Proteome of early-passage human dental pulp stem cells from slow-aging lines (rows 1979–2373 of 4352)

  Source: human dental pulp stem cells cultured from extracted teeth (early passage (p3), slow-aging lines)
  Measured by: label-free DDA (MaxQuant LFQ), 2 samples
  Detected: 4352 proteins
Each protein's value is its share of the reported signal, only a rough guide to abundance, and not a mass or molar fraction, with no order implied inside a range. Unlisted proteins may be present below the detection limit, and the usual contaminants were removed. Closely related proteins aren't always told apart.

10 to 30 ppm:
Gene	Protein name
AASDHPPT	L-aminoadipate-semialdehyde dehydrogenase-phosphopantetheinyl transferase
ABI1	Abl interactor 1
ABLIM1	Actin-binding LIM protein 1
ACADM	Medium-chain specific acyl-CoA dehydrogenase, mitochondrial
ACADSB	Short/branched chain specific acyl-CoA dehydrogenase, mitochondrial
ACAP2	Arf-GAP with coiled-coil, ANK repeat and PH domain-containing protein 2
ACSS2	Acetyl-coenzyme A synthetase, cytoplasmic
ACTL6A	Actin-like protein 6A
ADGRE5	Adhesion G protein-coupled receptor E5
ADI1	Acireductone dioxygenase
AFAP1	Actin filament-associated protein 1
AGL	Glycogen debranching enzyme
AKR1C3	Aldo-keto reductase family 1 member C3
ALAD	Delta-aminolevulinic acid dehydratase
ALDH1B1	Aldehyde dehydrogenase X, mitochondrial
ALDH4A1	Delta-1-pyrroline-5-carboxylate dehydrogenase, mitochondrial
ALPK2	Alpha-protein kinase 2
ALPL	Alkaline phosphatase, tissue-nonspecific isozyme
ARFGAP2	ADP-ribosylation factor GTPase-activating protein 2
ARFGEF1	Brefeldin A-inhibited guanine nucleotide-exchange protein 1
ARHGAP21	Rho GTPase-activating protein 21
ARL1	ADP-ribosylation factor-like protein 1
ARL6IP5	PRA1 family protein 3
ASCC3	Activating signal cointegrator 1 complex subunit 3
ASPSCR1	Tether containing UBX domain for GLUT4
ATG7	Ubiquitin-like modifier-activating enzyme ATG7
ATP1B3	Sodium/potassium-transporting ATPase subunit beta-3
ATP6V1F	V-type proton ATPase subunit F
BCAS2	Pre-mRNA-splicing factor SPF27
BICD2	Protein bicaudal D homolog 2
BLMH	Bleomycin hydrolase
BRCC3	Lys-63-specific deubiquitinase BRCC36
BROX	BRO1 domain-containing protein BROX
BUD31	Protein BUD31 homolog
C11orf54	Ester hydrolase C11orf54
CASP1	Caspase-1
CASP3	Caspase-3
CCAR1	Cell division cycle and apoptosis regulator protein 1
CCDC22	Coiled-coil domain-containing protein 22
CCDC9	Coiled-coil domain-containing protein 9
CCND1	G1/S-specific cyclin-D1
CD151	CD151 antigen
CD47	Leukocyte surface antigen CD47
CD99	CD99 antigen
CDC42EP4	Cdc42 effector protein 4
CDH11	Cadherin-11
CDK1	Cyclin-dependent kinase 1
CDK6	Cyclin-dependent kinase 6
CHCHD2/CHCHD2P9	Coiled-coil-helix-coiled-coil-helix domain-containing protein 2
CHMP2A	Charged multivesicular body protein 2a
CIAPIN1	Anamorsin
CIP2A	Protein CIP2A
CLIP2	CAP-Gly domain-containing linker protein 2
CLU	Clusterin
CMAS	N-acylneuraminate cytidylyltransferase
CMBL	Carboxymethylenebutenolidase homolog
CNOT1	CCR4-NOT transcription complex subunit 1
CNOT9	CCR4-NOT transcription complex subunit 9
CNRIP1	CB1 cannabinoid receptor-interacting protein 1
COL8A1	Collagen alpha-1(VIII) chain
COMMD3	COMM domain-containing protein 3
COMMD4	COMM domain-containing protein 4
COMMD9	COMM domain-containing protein 9
COX4I1	Cytochrome c oxidase subunit 4 isoform 1, mitochondrial
CRAT	Carnitine O-acetyltransferase
CRYZL1	Quinone oxidoreductase-like protein 1
CTHRC1	Collagen triple helix repeat-containing protein 1
CTSK	Cathepsin K
CTTNBP2NL	CTTNBP2 N-terminal-like protein
CUL2	Cullin-2
CXCL12	Stromal cell-derived factor 1
CYB5A	Cytochrome b5
CYB5R2	NADH-cytochrome b5 reductase 2
DAD1	Dolichyl-diphosphooligosaccharide--protein glycosyltransferase subunit DAD1
DAG1	Dystroglycan 1
DCHS1	Protocadherin-16
DCLK2	Serine/threonine-protein kinase DCLK2
DCP1B	mRNA-decapping enzyme 1B
DDX39A	ATP-dependent RNA helicase DDX39A
DHCR24	Delta(24)-sterol reductase
DHRS4	Dehydrogenase/reductase SDR family member 4
DHX29	ATP-dependent RNA helicase DHX29
DKK3	Dickkopf-related protein 3
DLGAP4	Disks large-associated protein 4
DNAJB1	DnaJ homolog subfamily B member 1
DNAJC10	DnaJ homolog subfamily C member 10
DNAJC2	DnaJ homolog subfamily C member 2
DNAJC21	DnaJ homolog subfamily C member 21
DNAJC7	DnaJ homolog subfamily C member 7
DNAJC9	DnaJ homolog subfamily C member 9
DNASE2	Deoxyribonuclease-2-alpha
DOHH	Deoxyhypusine hydroxylase
ECE1	Endothelin-converting enzyme 1
EDIL3	EGF-like repeat and discoidin I-like domain-containing protein 3
EHD3	EH domain-containing protein 3
EIF2B2	Translation initiation factor eIF2B subunit beta
EIF2B5	Translation initiation factor eIF2B subunit epsilon
ELP1	Elongator complex protein 1
EML1	Echinoderm microtubule-associated protein-like 1
ENSA	Alpha-endosulfine
EPHA2	Ephrin type-A receptor 2
ERBIN	Erbin
ERGIC1	Endoplasmic reticulum-Golgi intermediate compartment protein 1
EXOC2	Exocyst complex component 2
EXOSC3	Exosome complex component RRP40
FAF2	FAS-associated factor 2
FAM114A2	Family with sequence similarity 114 member A2
FAM91A1	Protein FAM91A1
FAT1	Protocadherin Fat 1
FHIP2A	FHF complex subunit HOOK interacting protein 2A
FIS1	Mitochondrial fission 1 protein
FNTA	Protein farnesyltransferase/geranylgeranyltransferase type-1 subunit alpha
FST	Follistatin
GABARAP	Gamma-aminobutyric acid receptor-associated protein
GALE	UDP-glucose 4-epimerase
GALNS	N-acetylgalactosamine-6-sulfatase
GAMT	Guanidinoacetate N-methyltransferase
GCLC	Glutamate--cysteine ligase catalytic subunit
GFM1	Elongation factor G, mitochondrial
GGCT	Gamma-glutamylcyclotransferase
GIT2	ARF GTPase-activating protein GIT2
GLG1	Golgi apparatus protein 1
GLIPR2	Golgi-associated plant pathogenesis-related protein 1
GLTP	Glycolipid transfer protein
GM2A	Ganglioside GM2 activator
GMPR2	GMP reductase 2
GPC6	Glypican-6
GPX7	Glutathione peroxidase 7
GRAMD2B	GRAM domain-containing protein 2B
GRIPAP1	GRIP1-associated protein 1
GRWD1	Glutamate-rich WD repeat-containing protein 1
GSK3B	Glycogen synthase kinase-3 beta
GSTM4	Glutathione S-transferase Mu 4
GSTM5	Glutathione S-transferase Mu 5
GTF2A1	Transcription initiation factor IIA subunit 1
H1-10	Histone H1.10
HACD3	Very-long-chain (3R)-3-hydroxyacyl-CoA dehydratase 3
HAPLN1	Hyaluronan and proteoglycan link protein 1
HEATR1	HEAT repeat-containing protein 1
HIF1AN	Hypoxia-inducible factor 1-alpha inhibitor
HIP1	Huntingtin-interacting protein 1
HLA-B	HLA class I histocompatibility antigen, B alpha chain
HMBS	Porphobilinogen deaminase
HNRNPLL	Heterogeneous nuclear ribonucleoprotein L-like
HOMER3	Homer protein homolog 3
HS1BP3	HCLS1-binding protein 3
HSBP1	Heat shock factor-binding protein 1
HSP90AB4P	Putative heat shock protein HSP 90-beta 4
HSPB6	Heat shock protein beta-6
IDH3B	Isocitrate dehydrogenase [NAD] subunit beta, mitochondrial
IDH3G	Isocitrate dehydrogenase [NAD] subunit gamma, mitochondrial
IFI35	Interferon-induced 35 kDa protein
IFIT3	Interferon-induced protein with tetratricopeptide repeats 3
IGBP1	Immunoglobulin-binding protein 1
IGF2R	Cation-independent mannose-6-phosphate receptor
ILVBL	2-hydroxyacyl-CoA lyase 2
INPP1	Inositol polyphosphate 1-phosphatase
IRF3	Interferon regulatory factor 3
IST1	IST1 homolog
KPNA1	Importin subunit alpha-5
KRIT1	Krev interaction trapped protein 1
LAMA4	Laminin subunit alpha-4
LAMP2	Lysosome-associated membrane glycoprotein 2
LGALS3BP	Galectin-3-binding protein
LIMD1	LIM domain-containing protein 1
LIN7C	Protein lin-7 homolog C
LNPK	Endoplasmic reticulum junction formation protein lunapark
LSM14A	Protein LSM14 homolog A
LSM8	U6 snRNA-associated Sm-like protein LSm8
LTBP1	Latent-transforming growth factor beta-binding protein 1
LUC7L3	Luc7-like protein 3
LXN	Latexin
LYPLA2	Acyl-protein thioesterase 2
MAP1LC3A	Microtubule-associated protein 1 light chain 3 alpha
MAP2K3	Dual specificity mitogen-activated protein kinase kinase 3
MAP2K4	Dual specificity mitogen-activated protein kinase kinase 4
MAP4K5	Mitogen-activated protein kinase kinase kinase kinase 5
MAPKAPK2	MAP kinase-activated protein kinase 2
MAPRE3	Microtubule-associated protein RP/EB family member 3
MARCKSL1	MARCKS-related protein
MCCC2	Methylcrotonoyl-CoA carboxylase beta chain, mitochondrial
ME2	NAD-dependent malic enzyme, mitochondrial
MGARP	Protein MGARP
MGMT	Methylated-DNA--protein-cysteine methyltransferase
MIEN1	Migration and invasion enhancer 1
MON2	Protein MON2 homolog
MPI	Mannose-6-phosphate isomerase
MRE11	Double-strand break repair protein MRE11
MRPL49	Large ribosomal subunit protein mL49
MSH2	DNA mismatch repair protein Msh2
MSRB3	Methionine-R-sulfoxide reductase B3
MTHFD2	Bifunctional methylenetetrahydrofolate dehydrogenase/cyclohydrolase, mitochondrial
MTMR6	Phosphatidylinositol-3,5-bisphosphate 3-phosphatase MTMR6
MTREX	Exosome RNA helicase MTR4
MVD	Diphosphomevalonate decarboxylase
MYH11	Myosin-11
MYO5A	Unconventional myosin-Va
NAGLU	Alpha-N-acetylglucosaminidase
NAPRT	Nicotinate phosphoribosyltransferase
NAT10	RNA cytidine acetyltransferase
NCAPG	Condensin complex subunit 3
NCAPH	Condensin complex subunit 2
NCBP1	Nuclear cap-binding protein subunit 1
NCLN	BOS complex subunit NCLN
NCOA1	Nuclear receptor coactivator 1
NDRG1	Protein NDRG1
NDUFS6	NADH dehydrogenase [ubiquinone] iron-sulfur protein 6, mitochondrial
NEK7	Serine/threonine-protein kinase Nek7
NF2	Merlin
NFIC/NFIA	Nuclear factor 1 C-type
NHERF2	Na(+)/H(+) exchange regulatory cofactor NHE-RF2
NOL3	Nucleolar protein 3
NOTCH2	Neurogenic locus notch homolog protein 2
NQO2	Ribosyldihydronicotinamide dehydrogenase [quinone]
NR3C1	Glucocorticoid receptor
NRAS/KRAS/HRAS	GTPase NRas
NUDCD3	NudC domain-containing protein 3
NUDT4/NUDT11/NUDT10	Diphosphoinositol polyphosphate phosphohydrolase 2
NUDT9	ADP-ribose pyrophosphatase, mitochondrial
NUMBL	Numb-like protein
NUP160	Nuclear pore complex protein Nup160
NUP205	Nuclear pore complex protein Nup205
NUP214	Nuclear pore complex protein Nup214
NUP88	Nuclear pore complex protein Nup88
OCIAD1	OCIA domain-containing protein 1
OSBPL3	Oxysterol-binding protein-related protein 3
PACS1	Phosphofurin acidic cluster sorting protein 1
PACSIN3	Protein kinase C and casein kinase substrate in neurons protein 3
PANK4	4'-phosphopantetheine phosphatase
PARP10	Protein mono-ADP-ribosyltransferase PARP10
PCDH1	Protocadherin-1
PDCD10	Programmed cell death protein 10
PDCL3	Phosducin-like protein 3
PDE4DIP	Myomegalin
PEAK1	Inactive tyrosine-protein kinase PEAK1
PI4KA	Phosphatidylinositol 4-kinase alpha
PITPNM1	Membrane-associated phosphatidylinositol transfer protein 1
PLAUR	Urokinase plasminogen activator surface receptor
PLCG1	1-phosphatidylinositol 4,5-bisphosphate phosphodiesterase gamma-1
PLPP3	Phospholipid phosphatase 3
PMM2	Phosphomannomutase 2
PMPCB	Mitochondrial-processing peptidase subunit beta
POGLUT1	Protein O-glucosyltransferase 1
POLR1C	DNA-directed RNA polymerases I and III subunit RPAC1
POLR2B	DNA-directed RNA polymerase II subunit RPB2
POLR2C	DNA-directed RNA polymerase II subunit RPB3
POR	NADPH--cytochrome P450 reductase
POSTN	Periostin
PPFIBP1	Liprin-beta-1
PPIC	Peptidyl-prolyl cis-trans isomerase C
PPIL3	Peptidyl-prolyl cis-trans isomerase-like 3
PPIL4	Peptidyl-prolyl cis-trans isomerase-like 4
PPP1R21	Protein phosphatase 1 regulatory subunit 21
PPP1R9B	Neurabin-2
PPP2R5E	Serine/threonine-protein phosphatase 2A 56 kDa regulatory subunit epsilon isoform
PPP4R1	Serine/threonine-protein phosphatase 4 regulatory subunit 1
PPP6C	Serine/threonine-protein phosphatase 6 catalytic subunit
PPP6R3	Serine/threonine-protein phosphatase 6 regulatory subunit 3
PPT1	Palmitoyl-protein thioesterase 1
PRKG1	cGMP-dependent protein kinase 1
PRP4K	Serine/threonine-protein kinase PRP4 homolog
PRPF4	U4/U6 small nuclear ribonucleoprotein Prp4
PRPF40A	Pre-mRNA-processing factor 40 homolog A
PRPSAP2	Phosphoribosyl pyrophosphate synthase-associated protein 2
PRTFDC1	Phosphoribosyltransferase domain-containing protein 1
PRXL2B	Prostamide/prostaglandin F synthase
PSMB9	Proteasome subunit beta type-9
PSMG1	Proteasome assembly chaperone 1
PTGES2	Prostaglandin E synthase 2
PTP4A2	Protein tyrosine phosphatase type IVA 2
PTPN23	Tyrosine-protein phosphatase non-receptor type 23
PTRHD1	Putative peptidyl-tRNA hydrolase PTRHD1
PURB	Transcriptional regulator protein Pur-beta
RAB1B	Ras-related protein Rab-1B
RAB8A	Ras-related protein Rab-8A
RABEP1	Rab GTPase-binding effector protein 1
RABGGTA	Geranylgeranyl transferase type-2 subunit alpha
RANBP9	Ran-binding protein 9
RBBP9	Serine hydrolase RBBP9
RBFOX2	RNA binding protein fox-1 homolog 2
RBM12	RNA-binding protein 12
RBMS1/RBMS3	RNA-binding motif, single-stranded-interacting protein 1
RBMS2	RNA-binding motif, single-stranded-interacting protein 2
RCC2	Protein RCC2
RGS10	Regulator of G-protein signaling 10
RHOA	Transforming protein RhoA
RIMOC1	RAB7A-interacting MON1-CCZ1 complex subunit 1
RIN1	Ras and Rab interactor 1
RIPK1	Receptor-interacting serine/threonine-protein kinase 1
RIPOR1	Rho family-interacting cell polarization regulator 1
RND3	Rho-related GTP-binding protein RhoE
RNF114	E3 ubiquitin-protein ligase RNF114
RPL22L1	Ribosomal protein eL22-like
RRAGA/RRAGB	Ras-related GTP-binding protein A
RTCA	RNA 3'-terminal phosphate cyclase
RYR3	Ryanodine receptor 3
SACS	Sacsin
SARS2	Serine--tRNA ligase, mitochondrial
SART3	Spliceosome associated factor 3, U4/U6 recycling protein
SCAMP3	Secretory carrier-associated membrane protein 3
SCPEP1	Retinoid-inducible serine carboxypeptidase
SCRN2	Secernin-2
SEC24B	Protein transport protein Sec24B
SEC61A1	Protein transport protein Sec61 subunit alpha isoform 1
SEH1L	Nucleoporin SEH1
SEL1L	Protein sel-1 homolog 1
SERPINE1	Plasminogen activator inhibitor 1
SETD3	Actin-histidine N-methyltransferase
SFXN3	Sideroflexin-3
SH2D4A	SH2 domain-containing protein 4A
SLC12A4	Solute carrier family 12 member 4
SLC2A1	Solute carrier family 2, facilitated glucose transporter member 1
SMAP	Small acidic protein
SMAP2	Stromal membrane-associated protein 2
SMARCA4	SWI/SNF-related matrix-associated actin-dependent regulator of chromatin subfamily A member 4
SMARCAD1	SWI/SNF-related matrix-associated actin-dependent regulator of chromatin subfamily A containing DEAD/H box 1
SMARCE1	SWI/SNF-related matrix-associated actin-dependent regulator of chromatin subfamily E member 1
SMPD1	Sphingomyelin phosphodiesterase
SMTN	Smoothelin
SMU1	WD40 repeat-containing protein SMU1
SNAP29	Synaptosomal-associated protein 29
SNAPIN	SNARE-associated protein Snapin
SNRNP40	U5 small nuclear ribonucleoprotein 40 kDa protein
SNRPE	Small nuclear ribonucleoprotein E
SNRPF	Small nuclear ribonucleoprotein F
SNX12	Sorting nexin-12
SNX17	Sorting nexin-17
SNX27	Sorting nexin-27
SON	Protein SON
SRPRA	Signal recognition particle receptor subunit alpha
SRR	Serine racemase
SRSF10	Serine/arginine-rich splicing factor 10
SRSF5	Serine/arginine-rich splicing factor 5
SSH3	Protein phosphatase Slingshot homolog 3
STIM1	Stromal interaction molecule 1
STRN	Striatin
STRN3	Striatin-3
STX12	Syntaxin-12
SUPT16H	FACT complex subunit SPT16
SUPT5H	Transcription elongation factor SPT5
SURF4	Surfeit locus protein 4
SVEP1	Sushi, von Willebrand factor type A, EGF and pentraxin domain-containing protein 1
SYPL1	Synaptophysin like 1
TAB1	TGF-beta-activated kinase 1 and MAP3K7-binding protein 1
TBC1D9B	TBC1 domain family member 9B
TBCC	Tubulin-specific chaperone C
TBCE	Tubulin-specific chaperone E
TBK1	Serine/threonine-protein kinase TBK1
TCEAL3	Transcription elongation factor A protein-like 3
TET1	Methylcytosine dioxygenase TET1
TEX9	Testis-expressed protein 9
TIMM9	Mitochondrial import inner membrane translocase subunit Tim9
TIMP1	Metalloproteinase inhibitor 1
TMEM263	Transmembrane protein 263
TMX3	Protein disulfide-isomerase TMX3
TNPO3	Transportin-3
TOR1AIP2	Torsin-1A-interacting protein 2
TOR1B	Torsin-1B
TRA2A	Transformer-2 protein homolog alpha
TRAPPC4	Trafficking protein particle complex subunit 4
TRIM16/TRIM16L	Tripartite motif-containing protein 16
TSC22D2	TSC22 domain family protein 2
TUBA4A	Tubulin alpha-4A chain
TXLNG	Gamma-taxilin
UBASH3B	Ubiquitin-associated and SH3 domain-containing protein B
UBE2E2/UBE2E3	Ubiquitin-conjugating enzyme E2 E2
UBE2H	Ubiquitin-conjugating enzyme E2 H
UBE2O	(E3-independent) E2 ubiquitin-conjugating enzyme
UBE2V2	Ubiquitin-conjugating enzyme E2 variant 2
UBE3A	Ubiquitin-protein ligase E3A
UBE3C	Ubiquitin-protein ligase E3C
UBXN4	UBX domain-containing protein 4
UCHL5	Ubiquitin carboxyl-terminal hydrolase isozyme L5
UFC1	Ubiquitin-fold modifier-conjugating enzyme 1
UFD1	Ubiquitin recognition factor in ER-associated degradation protein 1
UQCRFS1/UQCRFS1P1	Cytochrome b-c1 complex subunit Rieske, mitochondrial
USP39	Ubiquitin carboxyl-terminal hydrolase 39
USP4	Ubiquitin carboxyl-terminal hydrolase 4
VAPA	Vesicle-associated membrane protein-associated protein A
VPS26B	Vacuolar protein sorting-associated protein 26B
VPS35L	VPS35 endosomal protein-sorting factor-like
VPS39	Vam6/Vps39-like protein
VPS45	Vacuolar protein sorting-associated protein 45
WASHC4	WASH complex subunit 4
WASL	Actin nucleation-promoting factor WASL
WDR26	WD repeat-containing protein 26
WDR44	WD repeat-containing protein 44
WDR82	WD repeat-containing protein 82
YTHDF2	YTH domain-containing family protein 2
ZC3H7B	Zinc finger CCCH domain-containing protein 7B
ZFR	Zinc finger RNA-binding protein
ZMPSTE24	CAAX prenyl protease 1 homolog
ZNF326	DBIRD complex subunit ZNF326
ZNF428	Zinc finger protein 428
ZRANB2	Zinc finger Ran-binding domain-containing protein 2